**Dmap1 (DNA methyltransferase 1-associated protein 1), Mus musculus**

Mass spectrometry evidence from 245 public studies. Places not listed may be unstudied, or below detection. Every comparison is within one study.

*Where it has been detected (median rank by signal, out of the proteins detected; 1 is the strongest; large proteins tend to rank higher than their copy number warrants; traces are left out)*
- Th17 cells; #760 of 6000 (1 study)
- hepatoma cells; #1500 of 8600 (1 study)
- forebrain excitatory neurons; #1200 of 4700 (1 study)
- muscle; #1200 of 3500 (1 study)
- spermatogonia; #1700 of 5900 (2 studies, 1000 to 2300)
- colon epithelium (Mus musculus with Citrobacter rodentium); #1700 of 6300 (1 study)
- inhibitory forebrain neurons; #1400 of 3800 (1 study)
- E0771 cells; #1800 of 6000 (1 study)
- mammary xenograft tumor (Homo sapiens with Mus musculus); #2100 of 8100 (1 study)
- spleen B cells; #1900 of 5900 (2 studies, 1700 to 2100)
- bone marrow inflammatory monocytes; #2100 of 6700 (1 study)
- pluripotent stem cells; #2200 of 7000 (1 study)
- Hepa 1-6 cells; #2100 of 6100 (2 studies, 1500 to 2700)
- CD4+ T cells; #2300 of 7100 (5 studies, 1600 to 3300)
- preCFU-E bone marrow progenitors; #1800 of 4400 (1 study)
- neural stem cells; #2200 of 6000 (2 studies, 1300 to 3100)
- preMegE bone marrow progenitors; #1800 of 4200 (1 study)
- J774A.1 cells; #2200 of 5900 (1 study)
- bone marrow pro/pre-B cells; #1900 of 4200 (1 study)
- embryo head; #2500 of 7400 (1 study)
- anterior presomitic mesoderm; #2500 of 7500 (1 study)
- KP-1 cells; #1800 of 3600 (1 study)
- posterior presomitic mesoderm; #2600 of 7400 (1 study)
- naive CD8+ T cells; #2100 of 4700 (2 studies, 1800 to 2300)
- immortalized bone marrow-derived macrophages; #2400 of 6300 (1 study)
- somites; #2600 of 7500 (1 study)
- MutuDC cells; #2400 of 6400 (1 study)
- Neuro-2a cells; #2500 of 6900 (3 studies, 2400 to 3100)
- spermatocytes; #2600 of 7000 (1 study)
- MEF cells; #2300 of 5100 (1 study)
- spinal cord stem cell cultures; #2200 of 4900 (1 study)
- CD8+ T cells; #2700 of 6800 (10 studies, middle half 2600 to 2800)
- B cells; #2600 of 6000 (3 studies, 2200 to 3300)
- tenocytes; #2600 of 6200 (1 study)
- neural retina; #2600 of 6200 (2 studies, 2400 to 2800)
- activated B cells; #2900 of 7800 (2 studies, 2500 to 3300)
- retinal progenitor cells; #2300 of 4700 (1 study)
- lung tumor; #2200 of 4400 (1 study)
- cerebellum; #2700 of 6600 (3 studies, 2600 to 3800)
- BMA3.1A7 cells; #2500 of 5500 (1 study)
- cortical neurons; #2600 of 5800 (6 studies, 1300 to 3200)
- small intestine epithelium; #2400 of 4900 (1 study)
- lymph node T cells; #2900 of 7000 (1 study)
- naive CD4+ T cells; #2200 of 4200 (2 studies, 2100 to 2300)
- RAW264.7 cells; #2300 of 4500 (2 studies, 1700 to 2900)
- marginal zone B cells; #2400 of 4900 (1 study)
- splenic marginal zone B cells; #2400 of 4900 (1 study)
- muscle stem cells; #2700 of 5900 (2 studies, 2000 to 3400)
- thymus; #3100 of 7900 (2 studies, 2300 to 3900)
- bone marrow neutrophils; #2200 of 4000 (3 studies, 2200 to 2300)
- splenic red pulp macrophages; #2800 of 6400 (1 study)
- cardiac outflow tract; #2800 of 6200 (1 study)
- pancreas; #3200 of 7900 (1 study)
- cortical neurons (Mus musculus with West Nile virus); #2500 of 4800 (1 study)
- intestinal epithelial cells; #3100 of 7300 (1 study)
- γδT17 cells; #2800 of 6100 (1 study)
- round spermatids; #2800 of 6100 (2 studies, 2400 to 3200)
- Th2 cells; #3100 of 7200 (2 studies, 2400 to 3700)
- embryonic stem cells; #2600 of 5100 (20 studies, middle half 2400 to 2700)
- hematopoietic progenitor cells; #3000 of 6600 (1 study)
- mast cells; #3000 of 6600 (1 study)
- blood progenitor cells; #3400 of 8300 (1 study)
- microglia; #3000 of 6700 (6 studies, 2000 to 3700)
- activated CD4+ T cells; #2500 of 4600 (2 studies, 2100 to 3000)
- B16-F10 cells; #3200 of 7400 (1 study)
- CGR8 cells; #2900 of 6000 (1 study)
- natural killer cells; #2500 of 4600 (2 studies, 2000 to 3100)
- astrocytes; #3100 of 6800 (2 studies, 2500 to 3700)
- colon epithelial cells; #3200 of 7300 (2 studies, 2800 to 3700)
- embryonic cerebral cortex; #3000 of 6200 (2 studies, 2700 to 3300)
- cortical GFP-negative cells; #2600 of 4700 (1 study)
- spleen; #3500 of 8100 (7 studies, 2100 to 6200)
- NIH-3T3 cells; #3200 of 6800 (3 studies, 1000 to 3900)
- heart; #2800 of 5400 (2 studies, 2700 to 2900)
- pancreatic cancer cells; #3300 of 7100 (1 study)
- KPK cells; #2300 of 3700 (1 study)
- lung neutrophils; #2500 of 4200 (1 study)
- head; #3000 of 5800 (1 study)
- mIMCD-3 cells; #2700 of 4700 (1 study)
- retina; #3000 of 5400 (6 studies, 1700 to 3300)
- mini-oocytes; #3100 of 6000 (1 study)
- T cells; #3200 of 6100 (3 studies, 2300 to 3500)
- fibroblasts; #3200 of 6400 (2 studies, 2400 to 4000)
- lineage-negative bone marrow cells; #2600 of 4000 (1 study)
- gonadal white adipocytes; #3600 of 7600 (1 study)
- embryonic fibroblasts; #3500 of 6800 (12 studies, middle half 2900 to 4000)
- cerebral cortex; #3000 of 4900 (2 studies, 1900 to 4000)
- induced regulatory T cells; #2600 of 3800 (1 study)
- bone marrow; #3800 of 7600 (2 studies, 3300 to 4200)
- Ba/F3 cells; #3300 of 5700 (1 study)
- peritoneal exudate cells; #3000 of 4700 (1 study)
- glomeruli; #4300 of 9700 (1 study)
- ovary; #3900 of 7900 (1 study)
- hippocampus; #3600 of 6700 (4 studies, 2900 to 3700)
- C2C12 cells; #3700 of 7200 (1 study)
- embryo; #3300 of 5700 (1 study)
- bone marrow-derived macrophages; #3600 of 6300 (4 studies, 2300 to 4300)
- ML-1 cells; #3700 of 7000 (1 study)
- full-grown oocytes; #2900 of 4200 (1 study)
- IMG microglial cells; #4000 of 7700 (2 studies, 3500 to 4400)
- primary neurons; #4300 of 9200 (1 study)
- cytotoxic T cells; #3700 of 6700 (4 studies, 3600 to 3900)
- liver sinusoidal endothelial cells; #3700 of 6500 (1 study)
- glomerulus; #3700 of 6300 (3 studies, 3300 to 5200)
- spinal cord macrophages; #4200 of 8400 (1 study)
- BV-2 cells; #3900 of 7100 (2 studies, 3200 to 4700)
- gastruloids; #3300 of 5000 (1 study)
- podocytes; #4100 of 7400 (1 study)
- colon; #4300 of 8200 (2 studies, 3000 to 5600)
- pancreatic epithelial cells; #3500 of 5400 (1 study)
- pancreatic islets; #4400 of 8500 (2 studies, 3700 to 5200)
- brown adipose tissue; #3500 of 5300 (1 study)
- lung adenocarcinoma cells; #3600 of 5500 (1 study)
- MH22a cells; #3900 of 6300 (1 study)
- hepatocytes; #4300 of 7700 (2 studies, 4200 to 4400)
- lung; #4400 of 7900 (7 studies, 2900 to 5600)
- cultured microglia; #4200 of 7000 (1 study)
- peritoneal macrophages; #4100 of 6800 (1 study)
- AML cells; #3800 of 5600 (1 study)
- striatum; #4400 of 7700 (2 studies, 4000 to 4900)
- LLC cells; #3800 of 5500 (1 study)
- LM3 cells; #3900 of 5800 (1 study)
- MIN6 cells; #4800 of 8300 (1 study)
- primary myoblasts; #4100 of 6000 (1 study)
- testis; #4900 of 8400 (3 studies, 4500 to 4900)
- forearm bone; #4300 of 6400 (1 study)
- lung fibroblasts; #4500 of 7100 (1 study)
- brain endothelial cells; #4600 of 7200 (1 study)
- adipose tissue; #4400 of 6500 (1 study)
- liver; #4700 of 7400 (9 studies, middle half 3900 to 5300)
- hippocampal neurons; #5000 of 8000 (1 study)
- brain; #5200 of 7800 (7 studies, 2200 to 6000)
- forebrain; #5100 of 7600 (1 study)
- kidney; #5400 of 8200 (3 studies, 4000 to 5500)
- intestine; #5400 of 8000 (1 study)
- visceral adipose tissue; #5900 of 8700 (1 study)
- subcutaneous adipose tissue; #6000 of 8700 (1 study)

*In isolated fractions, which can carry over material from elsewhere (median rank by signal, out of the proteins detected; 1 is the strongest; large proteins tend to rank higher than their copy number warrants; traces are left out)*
- embryonic fibroblasts, chromatin gradient fraction 2; #250 of 1900 (1 study)
- forebrain excitatory neurons, nucleus; #350 of 2100 (1 study)
- C2C12 cells, nucleus; #750 of 5800 (1 study)
- brain, pericentric heterochromatin; #580 of 2800 (1 study)
- embryonic stem cells, nucleus; #800 of 4900 (2 studies, 710 to 890)
- embryonic stem cells, nuclear extract; #730 of 3800 (1 study)
- pluripotent stem cells, chromatin; #910 of 5600 (1 study)
- embryonic stem cells, chromatin; #900 of 4200 (3 studies, 560 to 1000)
- embryonic stem cells, mitotic chromosomes; #820 of 3100 (1 study)

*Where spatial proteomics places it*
- nucleus, including nuclear pore complex; cortical neurons
- nuclear chromatin; E14TG2a cells
- chromatin; E14TG2a cells

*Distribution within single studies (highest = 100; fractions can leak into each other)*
- microglia 100, BV-2 cells 14, cultured microglia 14
- fractions of neural stem cells: nucleus 100, whole 12, cytosol 4
- cerebellum 100, olfactory bulb 69, frontal cortex 54, hippocampus 46, down to striatum 40

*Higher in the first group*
- EpCAM+ colonic epithelial cells sorted from distal colon of C57BL/6 mice; wild-type C. rodentium-attached cells (6 dpi) vs uninfected: 1.4-fold (n=3)
- EpCAM+ colonic epithelial cells sorted from distal colon of C57BL/6 mice; CRM12 C. rodentium-attached cells (6 dpi) vs uninfected: 1.4-fold (n=3)
- mouse embryonic fibroblasts and early iPSC colonies during reprogramming with Yamanaka factors; CYLD-deficient vs wild-type, day 4 of reprogramming: 1.7-fold (n=3)
- sorted male germ cells from mouse testis; early pachytene vs zygotene spermatocytes: 1.9-fold (n=3)

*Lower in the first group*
- brain of C57BL/6J mice; 4 weeks vs 1 week of age: 1.6-fold (n=9)
- mouse embryonic fibroblasts; CLPP siRNA vs control, both treated with 1.5 mM IMT for 48 h: 1.6-fold (n=4)
- hippocampus of adult male C57BL/6N mice; pilocarpine (4 h) vs sham: 1.4-fold (n=4)
- kidney of C57BL/6J mice; 4 weeks vs 1 week of age: 2.2-fold (n=10)
- oocytes isolated from mouse ovaries; postnatal day 5 vs day 2: 1.8-fold (n=6)

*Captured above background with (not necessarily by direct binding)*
- BioID streptavidin pull-downs from cultured mouse cortical neurons; MECP2 BioID pull-down vs luciferase BioID control: 2.3-fold (n=3)
- mitotic lysate pellet of metaphase-arrested mouse E14Tg2a embryonic stem cells; flow-sorted mitotic chromosomes vs mitotic lysate pellet: 4.4-fold (n=3)
- anti-FLAG pull-downs from nuclear extracts of mouse embryonic stem cells; Flag-SUZ12-L pull-down vs untagged Suz12 knockout: quantified only in SUZ12-L rescue (n=3)
- streptavidin pull-downs from mouse gastruloids expressing a p300 proximity-labelling fusion; biotin-labelled p300 proximity pull-down vs no-biotin control: quantified only in Plus biotin (n=3)
- anti-FLAG pull-downs from hippocampal nuclear extracts of kainic acid-injected 6-week-old mice; NPAS4-FLAG-HA pull-down vs wild-type control pull-down: quantified only in NPAS4 bait (n=3)
- immunoprecipitates from liver nuclear extracts of mice; anti-PER2 immunoprecipitation vs IgG control, wild-type extract: 6.2-fold (n=2)
- immunoprecipitates from liver nuclear extracts of mice; anti-PER2 immunoprecipitation from wild-type vs Per1/2 knockout extract: 3.7-fold (n=2)

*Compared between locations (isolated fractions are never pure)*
- Mus musculus; cerebellum vs frontal cortex: 1.7-fold higher (n=8)
- fractions of E14 mouse embryonic stem cells; nuclear extract vs cytosolic fraction: quantified only in Nuclear extract (n=2)
- Mus musculus; kidney vs brain: 1.3-fold lower (n=2)
- Mus musculus; liver vs brain: 1.4-fold lower (n=2)
- mouse neural stem cells; nucleus vs whole cell input: 8.7-fold higher (n=4)
- mouse neural stem cells; nucleus vs cytosol: 22-fold higher (n=4)

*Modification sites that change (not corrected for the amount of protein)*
- S455 phosphorylation (Q9JI44): hippocampus of adult male C57BL/6N mice; pilocarpine-induced status epilepticus vs mock treatment, both 4 h after, diazepam given to both: 1.3-fold higher (n=4)
- S458 phosphorylation (Q9JI44): hippocampus of adult male C57BL/6N mice; pilocarpine-induced status epilepticus vs mock treatment, both 4 h after, diazepam given to both: 1.4-fold higher (n=4)
- T446 phosphorylation (UID61788): mouse IB10 embryonic stem cells; 0.1 Gy X-rays vs unirradiated, 0.5 h after irradiation: 1.6-fold lower (n=6)